**Mus musculus Claudin-12 (Cldn12)**

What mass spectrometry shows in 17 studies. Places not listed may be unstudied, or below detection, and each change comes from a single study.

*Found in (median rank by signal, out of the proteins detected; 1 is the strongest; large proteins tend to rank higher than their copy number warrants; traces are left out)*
liver: no. 3900 of 6500 (2 studies, 3800 to 4000)
brain: no. 3900 of 6400 (4 studies, 1200 to 4500)
hippocampus: no. 4200 of 7300 (3 studies, 2400 to 4400)
cerebral cortex: no. 4400 of 7100 (2 studies, 4100 to 4800)
hippocampal neurons: no. 5600 of 8000 (1 study)

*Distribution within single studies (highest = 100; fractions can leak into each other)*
fractions of 4T1 cells: small extracellular vesicles 100, motile vesicles 15, large extracellular vesicles 14, blebbisomes 10, down to 2800 g pellet 9

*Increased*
4 weeks vs 1 week of age, in brain of C57BL/6J mice: 3.3-fold (n=9)
fast food-mimicking diet vs low-fat diet, both at 22 °C for 16 weeks, in liver of adult male mice: 10-fold (n=6)

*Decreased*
high-fat diet vs normal chow diet, in liver of mice: 1.6-fold (n=8)

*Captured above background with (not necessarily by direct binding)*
PSD95-TurboID in stratum oriens vs control TurboID, in biotinylated proteins captured from hippocampal CA1 of mice: 2.3-fold (n=4)
PSD95 intrabody-TurboID vs control TurboID, in biotinylated proteins captured from hippocampal CA1 pyramidal neurons of mice: 2.5-fold (n=4)

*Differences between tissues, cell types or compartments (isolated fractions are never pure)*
MoVes vs small EVs, in extracellular vesicles from mouse 4T1 breast cancer cells: 5.2-fold lower (n=3)

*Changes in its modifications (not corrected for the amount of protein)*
S228 phosphorylation (Q9ET43): P301S (PS19) tauopathy model vs wild type, in brain (anterior left hemisphere) of mice: 1.7-fold higher (n=4)
S228 phosphorylation (Q9ET43): etoposide (0.5 µM, 4 h) vs untreated, in mouse embryonic stem cells grown in SILAC medium: 1.6-fold higher (n=2)